# Cavia porcellus Serpinb6 Serpin B6

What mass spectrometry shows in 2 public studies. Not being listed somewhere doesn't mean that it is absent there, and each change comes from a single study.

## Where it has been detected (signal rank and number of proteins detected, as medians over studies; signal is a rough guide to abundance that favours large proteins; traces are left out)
choroid; rank 250 of 6700 (1 study)
sclera; rank 260 of 6100 (1 study)
retina; rank 540 of 6600 (1 study)
cochlea; rank 240 of 1300 (1 study)